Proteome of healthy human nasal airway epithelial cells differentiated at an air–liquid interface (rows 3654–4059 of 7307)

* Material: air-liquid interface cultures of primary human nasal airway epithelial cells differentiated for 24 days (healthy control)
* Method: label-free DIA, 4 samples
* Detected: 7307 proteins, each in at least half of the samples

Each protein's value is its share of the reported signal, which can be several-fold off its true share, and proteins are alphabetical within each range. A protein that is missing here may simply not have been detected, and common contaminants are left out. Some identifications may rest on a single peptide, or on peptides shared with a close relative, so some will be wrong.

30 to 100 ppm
ARHGAP17; BANF1; CA2; CAMSAP1; CWF19L1; EMC6; ERCC5; FNBP1L; GIGYF2; GOLGA7; GRK2; HIF1AN; KDF1; MED25; NME6; NOXA1; OSBPL9; PLD2; POP1; PSMG3; RAB36; SMARCC1; SREK1; STEAP4; STX16; TMEM30B; VPS8; ZFP36L1; ZFP91.

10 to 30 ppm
AACS; ABO; ADI1; ADO; AGFG2; AGPAT2; AGPAT3; AHR; AKAP13; AKR1C1; AKT1S1; AKTIP; AMMECR1; ARHGAP32; ARHGAP5.
ARHGEF2; ARIH1; ARL2; ARMC3; ASB6; ASNS; ASRGL1; ATAD3B; ATG3; ATG5; ATG9A; ATP10B; ATP6V0A1; ATP6V0A4; ATXN10.
B3GNT3; BCAP29; BCAS3; BCL2L1; BIN3; BLOC1S1; BMS1; BORCS5; BPNT2; BST1; C1GALT1; CA5B; CAB39L; CACYBP; CAD.
CALD1; CAVIN2; CBX3; CCDC13; CCDC134; CCDC33; CCDC51; CCDC86; CCNY; CCP110; CD109; CD82; CDC42BPG; CDC42EP4; CDCP1.
CDH13; CDHR4; CEP131; CEP43; CERS2; CFAP97; CHD3; CHLSN; CLXN; CMBL; CMIP; CMTM4; CMTR1; COA6; COBLL1.
COG2; COG3; COMMD9; COQ8B; CTPS1; CTTNBP2NL; CUL4A; CYTH2; DCAF11; DCAF5; DDX18; DDX54; DENND4C; DGKZ; DHTKD1.
DMAC2L; DNAAF8; DNAI7; DNAJC5; DNMT1; DOP1B; DPYD; DRG2; DSC2; DTHD1; DTX3L; DUOX2; DUSP14; DUSP23; EHHADH.
EIF2B1; EIF2B2; ELAPOR1; EMC4; EML1; ENTPD5; EPB41L4B; ERGIC2; EXD2; FAM114A2; FAM81A; FAM89B; FHIT; FHL3; FNTA.
FOXA1; FZD6; GALNS; GEMIN6; GOLGA1; GPC1; GPHN; GPRC5A; GPRC5C; GPT2; GPX8; GSDMB; GSK3B; GSKIP; GTF2B.
GTF2F1; GTF2H2; GTF3C1; GTF3C2; GTPBP6; HAT1; HBS1L; HECTD1; HGH1; HK2; HMCES; HPCAL1; HSBP1; HSPB8; ICAM1.
ILKAP; INPP1; INTS10; INTS3; INTS6; IQCA1; IQUB; IRF2BP1; IRF9; ISY1; ITCH; KCT2; KIF1C; KLC1; KPNA3.
KYAT1; LAMA3; LAMA5; LAMB2; LCMT1; LGMN; LITAF; LNPEP; LSM12; LSM2; LUC7L; LUZP1; LY75; LYRM7; LZIC.
MAD1L1; MAGI3; MAP2K6; MAP3K2; MAP7D1; MARK3; MBD2; MCM6; MCUR1; MEA1; MED23; MEPCE; MFF; MFSD6; MGAT2.
MICALL2; MLYCD; MORC2; MPG; MPRIP; MPZL2; MRPL1; MRPL44; MRPL58; MRPS10; MRPS21; MRPS23; MRPS35; MRTO4; MSH6.
MT-CO1; MTFR1L; MTMR3; MTMR6; MYO5C; NAA30; NAAA; NBEA; NDE1; NDUFS4; NECAP1; NECTIN1; NFXL1; NLN; NMRAL1.
NUBP1; NUP37; NUP58; NYNRIN; OLFM4; ORMDL3; OSBPL10; OSBPL2; OSTC; PACS1; PARD6B; PCYOX1L; PDIA5; PDK3; PDLIM7.
PEX1; PEX3; PGS1; PHF23; PHF8; PIN4; PITHD1; PKD2; PLD1; PLEKHA1; PNKP; POGLUT1; POLDIP2; PPIC; PPP1R10.
PPP1R12C; PPP1R14C; PPP1R21; PPP1R3D; PPP2R5A; PPP6C; PPP6R3; PPTC7; PRKD2; PRP4K; PTDSS2; PTEN; PTGES2; PTPN2; PUSL1.
RAB4B; RABEP1; RABGAP1; RABGEF1; RAF1; RAMAC; RARS2; RBBP5; RBFOX2; RBM12B; RBM28; RBMX2; RBP1; RBPMS; REL.
RFX3; RIDA; RIGI; RING1; RIPOR1; RNASET2; RPE; RPIA; RPS6KB1; RPTOR; RRAGA; RRP1B; RSBN1L; RTN2; RUFY2.
SDCBP; SDCBP2; SEC61G; SEPHS1; SEPHS2; SEPSECS; SF3B5; SH3D19; SHC1; SIRT3; SLC15A2; SLC20A2; SLC49A4; SLC7A1; SMARCE1.
SMURF1; SNAP23; SNTN; SNX33; SPATA33; SPATA6; SPECC1L; SPEN; SPG7; SPTLC2; SRCIN1; SRD5A3; SRM; SRPRA; SSU72.
STAG2; STAM2; STBD1; STK26; STX17; STX18; STX6; STX8; STXBP1; SYNE1; TAOK3; TAP1; TBC1D10B; TFIP11; THOC3.
TIMM17B; TIMM21; TIMMDC1; TK2; TMEM192; TMF1; TMPRSS4; TMX2; TOM1L1; TP53RK; TPRN; TRAPPC12; TRAPPC13; TRAPPC2/TRAPPC2B; TRIP11.
TTC12; TUBA1C; TXNIP; UBE2H; UBE4B; UBQLN4; UFSP2; USP24; USP47; VIPAS39; VMA12; VRK1; VSIG2; WDR55; XPOT.
YTHDC1; ZDHHC20.